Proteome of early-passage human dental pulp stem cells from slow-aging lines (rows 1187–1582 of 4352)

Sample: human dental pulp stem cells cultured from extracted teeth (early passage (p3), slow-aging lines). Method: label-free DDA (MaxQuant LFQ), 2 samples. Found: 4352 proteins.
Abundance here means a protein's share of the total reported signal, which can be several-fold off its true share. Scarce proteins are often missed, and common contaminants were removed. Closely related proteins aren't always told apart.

| rank | gene | amount (ppm) | found in |
| --- | --- | --- | --- |
| 1187 | FKBP7 | 70 | 2/2 |
| 1188 | PACSIN2 | 70 | 2/2 |
| 1189 | IDE | 70 | 2/2 |
| 1190 | IGF2BP2 | 70 | 2/2 |
| 1191 | AIMP2 | 70 | 2/2 |
| 1192 | PDHB | 69 | 2/2 |
| 1193 | TFPI2 | 69 | 2/2 |
| 1194 | RALY | 69 | 2/2 |
| 1195 | TRA2B | 69 | 2/2 |
| 1196 | NOP58 | 69 | 2/2 |
| 1197 | SSRP1 | 69 | 2/2 |
| 1198 | SRP9 | 69 | 2/2 |
| 1199 | RAB3GAP1 | 69 | 2/2 |
| 1200 | PAPSS1 | 69 | 2/2 |
| 1201 | HIBADH | 69 | 2/2 |
| 1202 | SYNPO | 69 | 2/2 |
| 1203 | PCK2 | 69 | 2/2 |
| 1204 | ACTR1B | 69 | 2/2 |
| 1205 | EPPK1 | 69 | 2/2 |
| 1206 | MAN2B1 | 69 | 2/2 |
| 1207 | IAH1 | 69 | 2/2 |
| 1208 | NAE1 | 69 | 2/2 |
| 1209 | HPCAL1 | 69 | 2/2 |
| 1210 | ENAH | 69 | 2/2 |
| 1211 | RPL32 | 69 | 2/2 |
| 1212 | CNP | 68 | 2/2 |
| 1213 | EWSR1 | 68 | 2/2 |
| 1214 | COX5A | 68 | 2/2 |
| 1215 | APMAP | 68 | 2/2 |
| 1216 | SNRPA | 68 | 2/2 |
| 1217 | ADRM1 | 68 | 2/2 |
| 1218 | ARFIP1 | 68 | 2/2 |
| 1219 | SMARCC2 | 68 | 2/2 |
| 1220 | TTC1 | 68 | 2/2 |
| 1221 | NDUFA5 | 68 | 2/2 |
| 1222 | EML4 | 68 | 2/2 |
| 1223 | MAT2B | 68 | 2/2 |
| 1224 | PC | 68 | 2/2 |
| 1225 | PDAP1 | 68 | 2/2 |
| 1226 | TMEM43 | 68 | 2/2 |
| 1227 | PLAA | 67 | 2/2 |
| 1228 | MPST | 67 | 2/2 |
| 1229 | COMMD2 | 67 | 2/2 |
| 1230 | DNAH1 | 67 | 2/2 |
| 1231 | REXO2 | 67 | 2/2 |
| 1232 | PYCARD | 67 | 2/2 |
| 1233 | PPM1G | 67 | 2/2 |
| 1234 | IARS2 | 67 | 2/2 |
| 1235 | SLK | 67 | 2/2 |
| 1236 | UNC45A | 67 | 2/2 |
| 1237 | POFUT1 | 67 | 2/2 |
| 1238 | PAFAH1B3 | 67 | 2/2 |
| 1239 | PRKAG1 | 67 | 2/2 |
| 1240 | XPOT | 67 | 2/2 |
| 1241 | FUBP3 | 66 | 2/2 |
| 1242 | TOMM34 | 66 | 2/2 |
| 1243 | RPS23 | 66 | 2/2 |
| 1244 | ERAP2 | 66 | 2/2 |
| 1245 | GNA11 | 66 | 2/2 |
| 1246 | MAGED2 | 66 | 2/2 |
| 1247 | TOP1 | 65 | 2/2 |
| 1248 | MCM5 | 65 | 2/2 |
| 1249 | BCAR1 | 65 | 2/2 |
| 1250 | PSMD10 | 65 | 2/2 |
| 1251 | PPP5C | 65 | 2/2 |
| 1252 | ECI2 | 65 | 2/2 |
| 1253 | TGM2 | 65 | 2/2 |
| 1254 | GNG12 | 65 | 2/2 |
| 1255 | PRKAA1 | 65 | 2/2 |
| 1256 | VTA1 | 65 | 2/2 |
| 1257 | RRAS | 65 | 2/2 |
| 1258 | UBXN1 | 64 | 2/2 |
| 1259 | ANK2 | 64 | 2/2 |
| 1260 | AP3D1 | 64 | 2/2 |
| 1261 | IPO9 | 64 | 2/2 |
| 1262 | GYS1 | 64 | 2/2 |
| 1263 | ATAD3A | 64 | 2/2 |
| 1264 | THOP1 | 64 | 2/2 |
| 1265 | PCYT1A/PCYT1B | 64 | 2/2 |
| 1266 | STOML2 | 64 | 2/2 |
| 1267 | IMPA1 | 64 | 2/2 |
| 1268 | DUSP3 | 64 | 2/2 |
| 1269 | IDH3A | 64 | 2/2 |
| 1270 | GATD3 | 63 | 2/2 |
| 1271 | COL5A1 | 63 | 2/2 |
| 1272 | ISG15 | 63 | 2/2 |
| 1273 | USP7 | 63 | 2/2 |
| 1274 | U2AF1 | 63 | 2/2 |
| 1275 | COPS7A | 63 | 2/2 |
| 1276 | GPX4 | 63 | 2/2 |
| 1277 | ATP6V0D1 | 63 | 2/2 |
| 1278 | PGRMC1 | 62 | 2/2 |
| 1279 | DNAJC3 | 62 | 2/2 |
| 1280 | NPTN | 62 | 2/2 |
| 1281 | PLD2 | 62 | 2/2 |
| 1282 | UBA3 | 62 | 2/2 |
| 1283 | PPME1 | 62 | 2/2 |
| 1284 | PITPNA | 62 | 2/2 |
| 1285 | PSMD9 | 62 | 2/2 |
| 1286 | DCTN3 | 62 | 2/2 |
| 1287 | CBS | 62 | 2/2 |
| 1288 | CAMK1 | 61 | 2/2 |
| 1289 | EGFR | 61 | 2/2 |
| 1290 | SOD2 | 61 | 2/2 |
| 1291 | AIP | 61 | 2/2 |
| 1292 | GLUL | 61 | 2/2 |
| 1293 | PRKAR2A | 61 | 2/2 |
| 1294 | NEK9 | 61 | 2/2 |
| 1295 | IKBIP | 61 | 2/2 |
| 1296 | UQCRB | 61 | 2/2 |
| 1297 | FAH | 61 | 2/2 |
| 1298 | GRPEL1 | 61 | 2/2 |
| 1299 | EDF1 | 61 | 2/2 |
| 1300 | HK2 | 61 | 2/2 |
| 1301 | FAU | 60 | 2/2 |
| 1302 | CIRBP | 60 | 2/2 |
| 1303 | PRKRA | 60 | 2/2 |
| 1304 | GBF1 | 60 | 2/2 |
| 1305 | GNPNAT1 | 60 | 2/2 |
| 1306 | ANKFY1 | 60 | 2/2 |
| 1307 | SRSF6 | 60 | 2/2 |
| 1308 | TIPRL | 59 | 2/2 |
| 1309 | FLOT1 | 59 | 2/2 |
| 1310 | BANF1 | 59 | 2/2 |
| 1311 | AGFG1 | 59 | 2/2 |
| 1312 | RAB18 | 59 | 2/2 |
| 1313 | HBS1L | 59 | 2/2 |
| 1314 | RCC1 | 59 | 2/2 |
| 1315 | ASAH1 | 59 | 2/2 |
| 1316 | CCDC124 | 59 | 2/2 |
| 1317 | OSBP | 59 | 2/2 |
| 1318 | PRPF3 | 59 | 2/2 |
| 1319 | VDAC3 | 59 | 2/2 |
| 1320 | EML2 | 59 | 2/2 |
| 1321 | PRRC1 | 58 | 2/2 |
| 1322 | MYO18A | 58 | 2/2 |
| 1323 | DNAJA1 | 58 | 2/2 |
| 1324 | FKBP2 | 58 | 2/2 |
| 1325 | FARP1 | 58 | 2/2 |
| 1326 | DKC1 | 58 | 2/2 |
| 1327 | ELOC | 58 | 2/2 |
| 1328 | NLN | 58 | 2/2 |
| 1329 | TGFBI | 58 | 2/2 |
| 1330 | FSTL1 | 58 | 2/2 |
| 1331 | MCM2 | 58 | 2/2 |
| 1332 | LSM2 | 58 | 2/2 |
| 1333 | NUCKS1 | 58 | 2/2 |
| 1334 | LSM3 | 58 | 2/2 |
| 1335 | RPL36 | 58 | 2/2 |
| 1336 | B2M | 58 | 2/2 |
| 1337 | NSUN2 | 58 | 2/2 |
| 1338 | JPT2 | 58 | 2/2 |
| 1339 | SNX5 | 57 | 2/2 |
| 1340 | WDFY1 | 57 | 2/2 |
| 1341 | DNAJA2 | 57 | 2/2 |
| 1342 | GNAS | 57 | 2/2 |
| 1343 | RPL35A | 57 | 2/2 |
| 1344 | CUL1 | 57 | 2/2 |
| 1345 | SQSTM1 | 57 | 2/2 |
| 1346 | EPS15L1 | 57 | 2/2 |
| 1347 | NDUFV1 | 57 | 2/2 |
| 1348 | KIFBP | 57 | 2/2 |
| 1349 | GPD2 | 56 | 2/2 |
| 1350 | GATD1 | 56 | 2/2 |
| 1351 | FDXR | 56 | 2/2 |
| 1352 | JCAD | 56 | 2/2 |
| 1353 | SNRPD1 | 56 | 2/2 |
| 1354 | PABPC4 | 56 | 2/2 |
| 1355 | ARFGAP3 | 56 | 2/2 |
| 1356 | ARFGAP1 | 56 | 2/2 |
| 1357 | SORBS3 | 56 | 2/2 |
| 1358 | TJP2 | 56 | 2/2 |
| 1359 | NCKAP1 | 56 | 2/2 |
| 1360 | CDC5L | 55 | 2/2 |
| 1361 | PPP2R2A | 55 | 2/2 |
| 1362 | MYG1 | 55 | 2/2 |
| 1363 | USP47 | 55 | 2/2 |
| 1364 | SEC24A | 55 | 2/2 |
| 1365 | S100A16 | 55 | 2/2 |
| 1366 | RTN4 | 55 | 2/2 |
| 1367 | PYCR1 | 55 | 2/2 |
| 1368 | C11orf68 | 55 | 2/2 |
| 1369 | SRRM1 | 55 | 2/2 |
| 1370 | COLEC12 | 55 | 2/2 |
| 1371 | MAP2K1 | 55 | 2/2 |
| 1372 | PDHA1 | 55 | 2/2 |
| 1373 | COPS8 | 55 | 2/2 |
| 1374 | METAP2 | 55 | 2/2 |
| 1375 | ARHGAP17 | 54 | 2/2 |
| 1376 | ACOT9 | 54 | 2/2 |
| 1377 | ME1 | 54 | 2/2 |
| 1378 | GORASP2 | 54 | 2/2 |
| 1379 | SORD | 54 | 2/2 |
| 1380 | ECH1 | 54 | 2/2 |
| 1381 | ASMTL | 54 | 2/2 |
| 1382 | SNU13 | 54 | 2/2 |
| 1383 | TMED10 | 54 | 2/2 |
| 1384 | EFEMP2 | 54 | 2/2 |
| 1385 | EFHD2 | 54 | 2/2 |
| 1386 | RAB32 | 54 | 2/2 |
| 1387 | TTLL12 | 54 | 2/2 |
| 1388 | ATG4B | 53 | 2/2 |
| 1389 | SMC3 | 53 | 2/2 |
| 1390 | HINT2 | 53 | 2/2 |
| 1391 | TUBB4A | 53 | 2/2 |
| 1392 | BPNT1 | 53 | 2/2 |
| 1393 | ERLIN2 | 53 | 2/2 |
| 1394 | STAU1 | 53 | 2/2 |
| 1395 | SMS | 53 | 2/2 |
| 1396 | SNRPC | 53 | 2/2 |
| 1397 | PXDN | 53 | 2/2 |
| 1398 | METAP1 | 53 | 2/2 |
| 1399 | PGM2 | 53 | 2/2 |
| 1400 | NRP1 | 53 | 2/2 |
| 1401 | PPM1F | 53 | 2/2 |
| 1402 | PDCD4 | 53 | 2/2 |
| 1403 | BTF3L4 | 53 | 2/2 |
| 1404 | PFKM | 53 | 2/2 |
| 1405 | GNPDA2 | 53 | 2/2 |
| 1406 | OVCA2 | 52 | 2/2 |
| 1407 | SCARB2 | 52 | 2/2 |
| 1408 | CCDC6 | 52 | 2/2 |
| 1409 | CTBP1 | 52 | 2/2 |
| 1410 | DDX21 | 52 | 2/2 |
| 1411 | FAM107B | 52 | 2/2 |
| 1412 | STK38 | 52 | 2/2 |
| 1413 | PRKACA | 52 | 2/2 |
| 1414 | EIF2B1 | 52 | 2/2 |
| 1415 | HDGFL2 | 52 | 2/2 |
| 1416 | RIC1 | 52 | 2/2 |
| 1417 | NUP62 | 52 | 2/2 |
| 1418 | LOXL2 | 51 | 2/2 |
| 1419 | EIF1AX/EIF1AY | 51 | 2/2 |
| 1420 | SNTB2 | 51 | 2/2 |
| 1421 | SNX9 | 51 | 2/2 |
| 1422 | SH3BP4 | 51 | 2/2 |
| 1423 | H1-4 | 51 | 2/2 |
| 1424 | CRIP2 | 51 | 2/2 |
| 1425 | DNAJC13 | 51 | 2/2 |
| 1426 | ARF6 | 51 | 2/2 |
| 1427 | CLASP1 | 51 | 2/2 |
| 1428 | UBA7 | 51 | 2/2 |
| 1429 | SEC16A | 51 | 2/2 |
| 1430 | CUL4B | 51 | 2/2 |
| 1431 | SAMHD1 | 51 | 2/2 |
| 1432 | ARL8A | 51 | 2/2 |
| 1433 | PML | 50 | 2/2 |
| 1434 | UFL1 | 50 | 2/2 |
| 1435 | TBCD | 50 | 2/2 |
| 1436 | RPL28 | 50 | 2/2 |
| 1437 | EIF2AK2 | 50 | 2/2 |
| 1438 | STK35 | 50 | 1/2 |
| 1439 | CSNK2A2 | 50 | 2/2 |
| 1440 | GSDME | 50 | 2/2 |
| 1441 | PRKACB | 50 | 2/2 |
| 1442 | STX7 | 50 | 2/2 |
| 1443 | MTDH | 50 | 2/2 |
| 1444 | LMAN1 | 50 | 2/2 |
| 1445 | GET3 | 50 | 2/2 |
| 1446 | TRAP1 | 50 | 2/2 |
| 1447 | ATG3 | 49 | 2/2 |
| 1448 | LARP1 | 49 | 2/2 |
| 1449 | PDE12 | 49 | 2/2 |
| 1450 | QDPR | 49 | 2/2 |
| 1451 | PRPSAP1 | 49 | 2/2 |
| 1452 | PSME3 | 49 | 2/2 |
| 1453 | FEN1 | 49 | 2/2 |
| 1454 | NECAP2 | 49 | 2/2 |
| 1455 | NUDT21 | 49 | 2/2 |
| 1456 | RECQL | 49 | 2/2 |
| 1457 | FILIP1L | 49 | 2/2 |
| 1458 | CHMP4B | 49 | 2/2 |
| 1459 | PSMD14 | 49 | 2/2 |
| 1460 | YKT6 | 48 | 2/2 |
| 1461 | POLDIP2 | 48 | 2/2 |
| 1462 | NPC2 | 48 | 2/2 |
| 1463 | AMPH | 48 | 2/2 |
| 1464 | LIMS1 | 48 | 2/2 |
| 1465 | SUMF2 | 48 | 2/2 |
| 1466 | INA | 48 | 2/2 |
| 1467 | USP15 | 48 | 2/2 |
| 1468 | ADAR | 48 | 2/2 |
| 1469 | SLC25A3 | 48 | 2/2 |
| 1470 | SELENOM | 48 | 2/2 |
| 1471 | DOCK7 | 48 | 2/2 |
| 1472 | EPN2 | 48 | 2/2 |
| 1473 | PLXNB2 | 48 | 2/2 |
| 1474 | GALM | 48 | 2/2 |
| 1475 | SETD7 | 48 | 2/2 |
| 1476 | DPP9 | 48 | 2/2 |
| 1477 | SRRT | 48 | 2/2 |
| 1478 | RAVER1 | 48 | 2/2 |
| 1479 | PSMB7 | 48 | 2/2 |
| 1480 | PABPN1 | 48 | 2/2 |
| 1481 | CUL3 | 48 | 2/2 |
| 1482 | PPID | 48 | 2/2 |
| 1483 | SH3GL1 | 48 | 2/2 |
| 1484 | CHMP4A | 48 | 2/2 |
| 1485 | MAPK14 | 47 | 2/2 |
| 1486 | STAM | 47 | 2/2 |
| 1487 | EIF4G3 | 47 | 2/2 |
| 1488 | CIAO2B | 47 | 2/2 |
| 1489 | TES | 47 | 2/2 |
| 1490 | ALDH1A3 | 47 | 2/2 |
| 1491 | ARHGAP35 | 47 | 2/2 |
| 1492 | CPOX | 47 | 2/2 |
| 1493 | TOM1L2 | 47 | 2/2 |
| 1494 | SEC22B | 47 | 2/2 |
| 1495 | CLINT1 | 47 | 2/2 |
| 1496 | TRIM21 | 47 | 2/2 |
| 1497 | RNF213 | 47 | 2/2 |
| 1498 | FNTB | 47 | 2/2 |
| 1499 | NIBAN1 | 47 | 2/2 |
| 1500 | EPHX1 | 46 | 2/2 |
| 1501 | RPA1 | 46 | 2/2 |
| 1502 | RAPH1 | 46 | 2/2 |
| 1503 | PDCD6 | 46 | 2/2 |
| 1504 | ADPGK | 46 | 2/2 |
| 1505 | SRSF9 | 46 | 2/2 |
| 1506 | WDR11 | 46 | 2/2 |
| 1507 | PLCB3 | 46 | 2/2 |
| 1508 | GMPPB | 46 | 2/2 |
| 1509 | UBXN6 | 46 | 2/2 |
| 1510 | ROCK1 | 46 | 2/2 |
| 1511 | NECTIN3 | 46 | 2/2 |
| 1512 | PRKCA | 46 | 2/2 |
| 1513 | AHNAK2 | 46 | 2/2 |
| 1514 | PTPN12 | 46 | 2/2 |
| 1515 | CROT | 46 | 2/2 |
| 1516 | NUDT2 | 46 | 2/2 |
| 1517 | PMVK | 45 | 2/2 |
| 1518 | LAMTOR5 | 45 | 2/2 |
| 1519 | RBM39 | 45 | 2/2 |
| 1520 | HTRA1 | 45 | 2/2 |
| 1521 | EMD | 45 | 2/2 |
| 1522 | PURA | 45 | 2/2 |
| 1523 | RHOG | 45 | 2/2 |
| 1524 | OGA | 45 | 2/2 |
| 1525 | DHX36 | 45 | 2/2 |
| 1526 | SUCLG1 | 45 | 2/2 |
| 1527 | RAD23A | 45 | 2/2 |
| 1528 | THAP5 | 45 | 2/2 |
| 1529 | SRSF2 | 45 | 2/2 |
| 1530 | NAPG | 45 | 2/2 |
| 1531 | OPTN | 45 | 2/2 |
| 1532 | DNAJB4 | 45 | 2/2 |
| 1533 | NUP155 | 45 | 2/2 |
| 1534 | MYO6 | 45 | 2/2 |
| 1535 | RMDN1 | 45 | 2/2 |
| 1536 | LRRFIP2 | 45 | 2/2 |
| 1537 | QKI | 45 | 2/2 |
| 1538 | UBE2L6 | 45 | 2/2 |
| 1539 | DCPS | 44 | 2/2 |
| 1540 | OGT | 44 | 2/2 |
| 1541 | RBM4 | 44 | 2/2 |
| 1542 | CPSF6 | 44 | 2/2 |
| 1543 | NAXE | 44 | 2/2 |
| 1544 | EPDR1 | 44 | 2/2 |
| 1545 | UROD | 44 | 2/2 |
| 1546 | PTK7 | 44 | 2/2 |
| 1547 | TOM1 | 44 | 2/2 |
| 1548 | SNRPN/SNRPB | 44 | 2/2 |
| 1549 | GALK1 | 44 | 2/2 |
| 1550 | RAB21 | 44 | 2/2 |
| 1551 | STAM2 | 44 | 2/2 |
| 1552 | DFFA | 44 | 2/2 |
| 1553 | TRIO | 44 | 2/2 |
| 1554 | PPP1CC | 43 | 2/2 |
| 1555 | RPL36AL/RPL36A | 43 | 2/2 |
| 1556 | TXNDC12 | 43 | 2/2 |
| 1557 | AP2S1 | 43 | 2/2 |
| 1558 | IFT25 | 43 | 2/2 |
| 1559 | ATXN2 | 43 | 2/2 |
| 1560 | PGRMC2 | 43 | 2/2 |
| 1561 | MIA3 | 43 | 2/2 |
| 1562 | BAX | 43 | 2/2 |
| 1563 | SYNC | 43 | 2/2 |
| 1564 | SYNM | 43 | 2/2 |
| 1565 | DERA | 43 | 2/2 |
| 1566 | COX5B | 43 | 2/2 |
| 1567 | YTHDF3 | 43 | 2/2 |
| 1568 | EHD4 | 43 | 2/2 |
| 1569 | CBL | 42 | 2/2 |
| 1570 | SPART | 42 | 2/2 |
| 1571 | DNPEP | 42 | 2/2 |
| 1572 | LMOD1 | 42 | 2/2 |
| 1573 | AK2 | 42 | 2/2 |
| 1574 | STK24 | 42 | 2/2 |
| 1575 | TUBB2A | 42 | 2/2 |
| 1576 | FAHD2A/FAHD2B | 42 | 2/2 |
| 1577 | BZW2 | 42 | 2/2 |
| 1578 | RGCC | 42 | 2/2 |
| 1579 | SART1 | 42 | 2/2 |
| 1580 | RAB3B | 42 | 2/2 |
| 1581 | G3BP2 | 42 | 2/2 |
| 1582 | NDUFA9 | 42 | 2/2 |